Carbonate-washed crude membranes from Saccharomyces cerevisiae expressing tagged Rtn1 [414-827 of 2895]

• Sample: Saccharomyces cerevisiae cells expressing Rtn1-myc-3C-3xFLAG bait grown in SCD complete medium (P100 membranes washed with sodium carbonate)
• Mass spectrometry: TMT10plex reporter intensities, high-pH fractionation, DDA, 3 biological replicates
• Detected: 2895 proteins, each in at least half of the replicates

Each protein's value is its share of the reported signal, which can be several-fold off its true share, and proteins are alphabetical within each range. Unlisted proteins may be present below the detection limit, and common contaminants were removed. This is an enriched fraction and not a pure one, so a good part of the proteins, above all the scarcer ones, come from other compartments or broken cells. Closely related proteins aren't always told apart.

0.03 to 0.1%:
gene_name,description
AAC3,"ADP,ATP carrier protein 3"
ADH3,"Alcohol dehydrogenase 3, mitochondrial"
ADR1,Regulatory protein ADR1
AFG3,Mitochondrial inner membrane m-AAA protease component YTA10
AGP1,General amino acid permease AGP1
AIM14,Probable metalloreductase AIM14
AKL1,Serine/threonine-protein kinase AKL1
ALG1,Chitobiosyldiphosphodolichol beta-mannosyltransferase
ALG12,"Dol-P-Man:Man(7)GlcNAc(2)-PP-Dol alpha-1,6-mannosyltransferase"
ALG2,"Alpha-1,3/1,6-mannosyltransferase ALG2"
ALG5,Dolichyl-phosphate beta-glucosyltransferase
ALG9,"Alpha-1,2-mannosyltransferase ALG9"
ALR1,Magnesium transporter ALR1
AMS1,Alpha-mannosidase
APL2,AP-1 complex subunit beta-1
APL3,AP-2 complex subunit alpha
APL5,AP-3 complex subunit delta
ARE2,Sterol O-acyltransferase 2
ATM1,"Iron-sulfur clusters transporter ATM1, mitochondrial"
ATO3,Ammonia transport outward protein 3
ATP17,"ATP synthase subunit f, mitochondrial"
AYR1,NADPH-dependent 1-acyldihydroxyacetone phosphate reductase
BCY1,cAMP-dependent protein kinase regulatory subunit
BOI1,BEM1-interacting protein 1
BOS1,Protein transport protein BOS1
BRE1,E3 ubiquitin-protein ligase BRE1
BRR2,Pre-mRNA-splicing helicase BRR2
BRX1,Ribosome biogenesis protein BRX1
BUD3,Bud site selection protein 3
CBK1,Serine/threonine-protein kinase CBK1
CBP3,"Protein CBP3, mitochondrial"
CCT5,T-complex protein 1 subunit epsilon
CCT6,T-complex protein 1 subunit zeta
CDC1,Cell division control protein 1
CDC28,Cyclin-dependent kinase 1
CDC3,Cell division control protein 3
CDC50,Phospholipid-transporting ATPase accessory subunit CDC50
CDC9,DNA ligase 1
CDS1,Phosphatidate cytidylyltransferase
CHD1,Chromo domain-containing protein 1
CHS2,Chitin synthase 2
CKA1,Casein kinase II subunit alpha
CKA2,Casein kinase II subunit alpha'
COQ11,MIOREX complex component 2
COQ4,"Ubiquinone biosynthesis protein COQ4, mitochondrial"
COQ8,"Atypical kinase COQ8, mitochondrial"
COT1,Vacuolar zinc transporter COT1
COX13,"Cytochrome c oxidase subunit 13, mitochondrial"
COX5B,"Cytochrome c oxidase subunit 5B, mitochondrial"
CPT1,Cholinephosphotransferase 1
CRM1,Exportin-1
CSC1,Calcium permeable stress-gated cation channel 1
CSG2,Mannosyl phosphorylinositol ceramide synthase regulatory protein CSG2
CSR1,Phosphatidylinositol transfer protein CSR1
CTR1,Copper transport protein CTR1
CTR9,RNA polymerase-associated protein CTR9
CTS1,Endochitinase
CUE1,Coupling of ubiquitin conjugation to ER degradation protein 1
CYR1,Adenylate cyclase
DBP10,ATP-dependent RNA helicase DBP10
DBP2,ATP-dependent RNA helicase DBP2
DBP5,ATP-dependent RNA helicase DBP5
DBP7,ATP-dependent RNA helicase DBP7
DBP9,ATP-dependent RNA helicase DBP9
DED1,ATP-dependent RNA helicase DED1
DFM1,DER1-like family member protein 1
DHH1,ATP-dependent RNA helicase DHH1
DHR2,Probable ATP-dependent RNA helicase DHR2
DIP2,U3 small nucleolar RNA-associated protein 12
DJP1,DnaJ-like protein 1
DNM1,Dynamin-related protein DNM1
DOP1,Protein DOP1
EDE1,EH domain-containing and endocytosis protein 1
EFR3,Protein EFR3
EHT1,Medium-chain fatty acid ethyl ester synthase/esterase 2
ELO1,Fatty acid elongase 1
ELO2,Fatty acid elongase 2
ELO3,Fatty acid elongase 3
EMC5,ER membrane protein complex subunit 5
EMP24,Endosomal protein P24B
EMW1,Essential for maintenance of the cell wall protein 1
ENB1,Siderophore iron transporter ENB1
ENP2,Ribosome biogenesis protein ENP2
EPT1,Choline/ethanolaminephosphotransferase 1
ERD2,ER lumen protein-retaining receptor
ERG29,Ergosterol biosynthesis protein 29
ERG4,Delta(24(24(1)))-sterol reductase ERG4
ERJ5,ER-localized J domain-containing protein 5
ERP1,Protein ERP1
ERP5,Protein ERP5
ERV29,ER-derived vesicles protein ERV29
ESC1,Silent chromatin protein ESC1
EXP1,ER export of PMA1 protein 1
FAA3,Long-chain-fatty-acid--CoA ligase 3
FET3,Iron transport multicopper oxidase FET3
FET5,Iron transport multicopper oxidase FET5
FMP25,"Protein FMP25, mitochondrial"
FMP41,"Oxaloacetate tautomerase FMP41, mitochondrial"
FMP42,Protein FMP42
FRA1,Putative Xaa-Pro aminopeptidase FRA1
FTR1,Plasma membrane iron permease
FUI1,Uridine permease
GAR1,H/ACA ribonucleoprotein complex subunit GAR1
GCD11,Eukaryotic translation initiation factor 2 subunit gamma
GCN2,eIF-2-alpha kinase GCN2
GCN20,Protein GCN20
GCS1,ADP-ribosylation factor GTPase-activating protein GCS1
GEF1,Anion/proton exchange transporter GEF1
GET3,ATPase GET3
GFA1,Glutamine--fructose-6-phosphate aminotransferase [isomerizing]
GOS1,Golgi SNAP receptor complex member 1
GPD2,"Glycerol-3-phosphate dehydrogenase [NAD(+)] 2, mitochondrial"
GPI16,GPI transamidase component GPI16
GRX2,Glutaredoxin-2
GTT1,Glutathione S-transferase 1
GTT3,Glutathione transferase 3
GUP1,Membrane-bound O-acyltransferase GUP1
GUT2,"Glycerol-3-phosphate dehydrogenase, mitochondrial"
HCH1,Hsp90 co-chaperone HCH1
HEL2,E3 ubiquitin-protein ligase HEL2
HEM14,Protoporphyrinogen oxidase
HEM15,"Ferrochelatase, mitochondrial"
HFD1,Fatty aldehyde dehydrogenase HFD1
HHT1,Histone H3
HIP1,Histidine permease
HIS5,Histidinol-phosphate aminotransferase
HLJ1,Protein HLJ1
HMG2,3-hydroxy-3-methylglutaryl-coenzyme A reductase 2
HOC1,Putative glycosyltransferase HOC1
HPR1,THO complex subunit HPR1
HRR25,Casein kinase I homolog HRR25
HSL1,Probable serine/threonine-protein kinase HSL1
HSP42,Heat shock protein 42
HTB1,Histone H2B.1
HTZ1,Histone H2A.Z
IDH1,"Isocitrate dehydrogenase [NAD] subunit 1, mitochondrial"
IDH2,"Isocitrate dehydrogenase [NAD] subunit 2, mitochondrial"
ILM1,Protein ILM1
IMH1,Golgin IMH1
IML1,Vacuolar membrane-associated protein IML1
INP53,Polyphosphatidylinositol phosphatase INP53
INP54,"Phosphatidylinositol 4,5-bisphosphate 5-phosphatase INP54"
IRA1,Inhibitory regulator protein IRA1
IRA2,Inhibitory regulator protein IRA2
IRC22,Increased recombination centers protein 22
ISW1,ISWI chromatin-remodeling complex ATPase ISW1
ITR1,Myo-inositol transporter 1
KEL1,Kelch repeat-containing protein 1
KEX2,Kexin
KTR3,Probable mannosyltransferase KTR3
LAM4,Membrane-anchored lipid-binding protein LAM4
LAM5,Membrane-anchored lipid-binding protein LAM5
LAS21,GPI ethanolamine phosphate transferase 2
LCB4,Sphingoid long chain base kinase 4
LEM3,Phospholipid-transporting ATPase accessory subunit LEM3
LNP1,Endoplasmic reticulum junction formation protein lunapark
LSG1,Large subunit GTPase 1
LYP1,Lysine-specific permease
LYS20,"Homocitrate synthase, cytosolic isozyme"
MAM3,Protein MAM3
MAP1,Methionine aminopeptidase 1
MCD4,GPI ethanolamine phosphate transferase 1
MCK1,Protein kinase MCK1
MCM4,DNA replication licensing factor MCM4
MCM6,DNA replication licensing factor MCM6
MCX1,"ATP-dependent clpX-like chaperone, mitochondrial"
MDJ1,"DnaJ homolog 1, mitochondrial"
MDL1,"ATP-dependent permease MDL1, mitochondrial"
MDM20,N-terminal acetyltransferase B complex subunit MDM20
MEF1,"Elongation factor G, mitochondrial"
MET14,Adenylyl-sulfate kinase
MET3,Sulfate adenylyltransferase
MGR1,Mitochondrial inner membrane i-AAA protease supercomplex subunit MGR1
MIC26,MICOS subunit MIC26
MIC60,MICOS complex subunit MIC60
MKT1,Post-transcriptional regulator MKT1
MLP2,Protein MLP2
MNN4,Mannosyltransferase regulator 4
MNP1,Large ribosomal subunit protein bL12m
MNR2,Manganese resistance protein MNR2
MNS1,"Endoplasmic reticulum mannosyl-oligosaccharide 1,2-alpha-mannosidase"
MNT3,"Alpha-1,3-mannosyltransferase MNT3"
MRPL10,Large ribosomal subunit protein uL15m
MRPL22,Large ribosomal subunit protein uL22m
MRPS35,Small ribosomal subunit protein mS45
MSC7,Putative aldehyde dehydrogenase-like protein YHR039C
MSH2,DNA mismatch repair protein MSH2
MSS116,"ATP-dependent RNA helicase MSS116, mitochondrial"
MTC4,Maintenance of telomere capping protein 4
MTR4,ATP-dependent RNA helicase DOB1
MYO4,Myosin-4
MYO5,Myosin-5
NAT1,N-terminal acetyltransferase A complex subunit NAT1
NAT2,Putative N-terminal acetyltransferase 2
NAT3,N-terminal acetyltransferase B complex catalytic subunit NAT3
NBR9,Endonuclease NBR9
NCE102,Non-classical export protein 2
NHA1,Na(+)/H(+) antiporter
NHP2,H/ACA ribonucleoprotein complex subunit NHP2
NNF2,Protein NNF2
NOP10,H/ACA ribonucleoprotein complex subunit NOP10
NOP12,Nucleolar protein 12
NOP14,Nucleolar complex protein 14
NOP7,Pescadillo homolog
NPA3,GPN-loop GTPase 1
NSA2,Ribosome biogenesis protein NSA2
NSG1,Protein NSG1
NSG2,Protein NSG2
NUC1,Mitochondrial nuclease
NUP133,Nucleoporin NUP133
NUP159,Nucleoporin NUP159
NUP192,Nucleoporin NUP192
NUP53,Nucleoporin NUP53
OAC1,Mitochondrial oxaloacetate transport protein
ODC2,Mitochondrial 2-oxodicarboxylate carrier 2
OM14,Mitochondrial outer membrane protein OM14
OMS1,"Methyltransferase OMS1, mitochondrial"
OPI1,Transcriptional repressor OPI1
OSH2,Oxysterol-binding protein homolog 2
OST1,Dolichyl-diphosphooligosaccharide--protein glycosyltransferase subunit 1
OSW7,Outer spore wall protein 7
OXA1,Mitochondrial inner membrane protein OXA1
OXP1,5-oxoprolinase
PAM16,Mitochondrial import inner membrane translocase subunit TIM16
PAM17,"Presequence translocated-associated motor subunit PAM17, mitochondrial"
PAM18,Mitochondrial import inner membrane translocase subunit TIM14
PAN1,Actin cytoskeleton-regulatory complex protein PAN1
PBN1,Protein PBN1
PBS2,MAP kinase kinase PBS2
PDB1,"Pyruvate dehydrogenase E1 component subunit beta, mitochondrial"
PDR15,ATP-dependent permease PDR15
PEP5,E3 ubiquitin-protein ligase PEP5
PEX11,Peroxisomal membrane protein PMP27
PHO84,Inorganic phosphate transporter PHO84
PHO90,Low-affinity phosphate transporter PHO90
PHO91,Low-affinity phosphate transporter PHO91
PIL1,Sphingolipid long chain base-responsive protein PIL1
PIS1,CDP-diacylglycerol--inositol 3-phosphatidyltransferase
PKC1,Protein kinase C-like 1
PMT3,Dolichyl-phosphate-mannose--protein mannosyltransferase 3
POL2,DNA polymerase epsilon catalytic subunit A
POM33,Pore membrane protein of 33 kDa
POM34,Nucleoporin POM34
POP1,Ribonucleases P/MRP protein subunit POP1
PRP43,Pre-mRNA-splicing factor ATP-dependent RNA helicase PRP43
PRS5,Ribose-phosphate pyrophosphokinase 5
PSD1,"Phosphatidylserine decarboxylase proenzyme 1, mitochondrial"
PSE1,Importin subunit beta-3
PSK1,Serine/threonine-protein kinase PSK1
PTK2,Serine/threonine-protein kinase PTK2/STK2
PUF3,mRNA-binding protein PUF3
PUN1,Protein PUN1
PUP1,Proteasome subunit beta type-2
PWP2,Periodic tryptophan protein 2
RAX1,Bud site selection protein RAX1
RCF2,"Respiratory supercomplex factor 2, mitochondrial"
RCK2,Serine/threonine-protein kinase RCK2
RDH54,DNA repair and recombination protein RDH54
REH1,Cytoplasmic 60S subunit biogenesis factor REH1
RER1,Protein RER1
RER2,Dehydrodolichyl diphosphate synthase complex subunit RER2
RFC1,Replication factor C subunit 1
RFC2,Replication factor C subunit 2
RGR1,Mediator of RNA polymerase II transcription subunit 14
RHO5,GTP-binding protein RHO5
RIF1,Telomere length regulator protein RIF1
RKR1,E3 ubiquitin-protein ligase listerin
RLP24,Ribosome biogenesis protein RLP24
RMD1,Sporulation protein RMD1
RMD8,Sporulation protein RMD8
RNR1,Ribonucleoside-diphosphate reductase large chain 1
ROT2,Glucosidase 2 subunit alpha
RPA135,DNA-directed RNA polymerase I subunit RPA135
RPL11A,Large ribosomal subunit protein uL5A
RPL29,Large ribosomal subunit protein eL29
RPL36B,Large ribosomal subunit protein eL36B
RPL39,Large ribosomal subunit protein eL39
RPL4A,Large ribosomal subunit protein uL4A
RPL4B,Large ribosomal subunit protein uL4B
RPL6A,Large ribosomal subunit protein eL6A
RPN3,26S proteasome regulatory subunit RPN3
RPS16A,Small ribosomal subunit protein uS9A
RPS1B,Small ribosomal subunit protein eS1B
RPS20,Small ribosomal subunit protein uS10
RPT2,26S proteasome regulatory subunit 4 homolog
RPT5,26S proteasome regulatory subunit 6A
RQC2,Ribosome quality control complex subunit 2
RSA4,Ribosome assembly protein 4
RSC8,Chromatin structure-remodeling complex protein RSC8
RSM23,Small ribosomal subunit protein mS29
RTS1,Serine/threonine-protein phosphatase 2A 56 kDa regulatory subunit delta isoform
RVS161,Reduced viability upon starvation protein 161
SCM4,Protein SCM4
SCS7,Ceramide very long chain fatty acid hydroxylase SCS7
SCT1,Glycerol-3-phosphate O-acyltransferase 1
SDH1,"Succinate dehydrogenase [ubiquinone] flavoprotein subunit, mitochondrial"
SDS23,Protein SDS23
SEC15,Exocyst complex component SEC15
SEC17,Alpha-soluble NSF attachment protein
SEC20,Protein transport protein SEC20
SEC22,Protein transport protein SEC22
SEC23,Protein transport protein SEC23
SEC24,Protein transport protein SEC24
SEC5,Exocyst complex component SEC5
SEC6,Exocyst complex component SEC6
SEC72,Translocation protein SEC72
SEC8,Exocyst complex component SEC8
SED5,Integral membrane protein SED5
SFT1,Protein transport protein SFT1
SFT2,Protein transport protein SFT2
SGD1,Suppressor of glycerol defect protein 1
SGV1,Serine/threonine-protein kinase BUR1
SIP3,Membrane-anchored lipid-binding protein SIP3
SKG6,Protein SKG6
SKI2,Antiviral helicase SKI2
SKT5,Chitin synthase regulator SKT5
SLA2,Protein SLA2
SLH1,RQC trigger complex helicase SLH1
SMC1,Structural maintenance of chromosomes protein 1
SMC2,Structural maintenance of chromosomes protein 2
SMC3,Structural maintenance of chromosomes protein 3
SMC4,Structural maintenance of chromosomes protein 4
SMF3,Iron transporter SMF3
SNC2,Synaptobrevin homolog 2
SOP4,Protein SOP4
SPC2,Signal peptidase complex subunit 2
SPT5,Transcription elongation factor SPT5
SPT6,Transcription elongation factor SPT6
SRO9,RNA-binding protein SRO9
SRP1,Importin subunit alpha
SRP102,Signal recognition particle receptor subunit beta
SRP68,Signal recognition particle subunit SRP68
SRP72,Signal recognition particle subunit SRP72
SRV2,Adenylyl cyclase-associated protein
SSM4,ERAD-associated E3 ubiquitin-protein ligase DOA10
SSO1,Protein SSO1
SSP120,Protein SSP120
STE13,Dipeptidyl aminopeptidase A
STE24,CAAX prenyl protease 1
STE6,Alpha-factor-transporting ATPase
STU2,Protein STU2
SUR2,Sphingolipid C4-hydroxylase SUR2
SUR7,Protein SUR7
SWH1,Oxysterol-binding protein homolog 1
SWP1,Dolichyl-diphosphooligosaccharide--protein glycosyltransferase subunit SWP1
SYP1,Suppressor of yeast profilin deletion
TAF5,SAGA complex/transcription factor TFIID complex subunit TAF5
TAT1,Valine/tyrosine/tryptophan amino-acid permease 1
TCD1,tRNA threonylcarbamoyladenosine dehydratase 1
TCD2,tRNA threonylcarbamoyladenosine dehydratase 2
TED1,Protein TED1
TGL4,Triacylglycerol lipase 4
THO2,THO complex subunit 2
TIF34,Eukaryotic translation initiation factor 3 subunit I
TIF4632,Eukaryotic initiation factor 4F subunit p130
TIF5,Eukaryotic translation initiation factor 5
TIM17,Mitochondrial import inner membrane translocase subunit TIM17
TIM54,Mitochondrial import inner membrane translocase subunit TIM54
TIP20,Protein transport protein TIP20
TLG1,t-SNARE affecting a late Golgi compartment protein 1
TLG2,t-SNARE affecting a late Golgi compartment protein 2
TMA23,Protein TMA23
TOR1,Serine/threonine-protein kinase TOR1
TOS7,Uncharacterized membrane protein TOS7
TPD3,Protein phosphatase PP2A regulatory subunit A
TPO3,Polyamine transporter 3
TPS3,Trehalose synthase complex regulatory subunit TPS3
TSC10,3-ketodihydrosphingosine reductase TSC10
UBC6,Ubiquitin-conjugating enzyme E2 6
UBC7,Ubiquitin-conjugating enzyme E2 7
UBP3,Ubiquitin carboxyl-terminal hydrolase 3
UFD2,E4 ubiquitin-protein ligase UFD2
UPF3,Nonsense-mediated mRNA decay protein 3
URA7,CTP synthase 1
USA1,U1 SNP1-associating protein 1
USE1,Protein transport protein USE1
UTP15,U3 small nucleolar RNA-associated protein 15
UTP23,rRNA-processing protein UTP23
UTP7,U3 small nucleolar RNA-associated protein 7
UTR2,Congo red hypersensitive protein 2
VAC14,Vacuole morphology and inheritance protein 14
VAN1,Mannan polymerase I complex VAN1 subunit
VAR1,Small ribosomal subunit protein uS3m
VHC1,Vacuolar cation-chloride cotransporter 1
VID27,Vacuolar import and degradation protein 27
VMA8,V-type proton ATPase subunit D
VPS64,Vacuolar protein sorting-associated protein 64
VSB1,Vacuolar basic amino acid transporter VSB1
VTC5,Vacuole transporter chaperone complex subunit 5
YBR056W,Uncharacterized glycosyl hydrolase YBR056W
YBR287W,Uncharacterized transporter YBR287W
YCK1,Casein kinase I homolog 1
YDJ1,Mitochondrial protein import protein MAS5
YEH2,Sterol esterase 2
YEL043W,Uncharacterized protein YEL043W
YGL140C,Uncharacterized membrane protein YGL140C
YIP3,Prenylated Rab acceptor 1
YKL018C-A,Uncharacterized protein YKL018C-A
YKL063C,Uncharacterized protein YKL063C
YKR018C,IML2-like protein YKR018C
YLR413W,Cell membrane protein YLR413W
YMC2,"Carrier protein YMC2, mitochondrial"
YND1,Golgi apyrase
YNL320W,Uncharacterized membrane protein YNL320W
YOR131C,Uncharacterized hydrolase YOR131C
YPK1,Serine/threonine-protein kinase YPK1
YPP1,Cargo-transport protein YPP1
YPR114W,Uncharacterized TLC domain-containing protein YPR114W
YPT32,GTP-binding protein YPT32/YPT11
YPT52,GTP-binding protein YPT52
YRA1,RNA annealing protein YRA1
YRO2,Protein YRO2
YSY6,Protein YSY6
ZRT3,Zinc-regulated transporter 3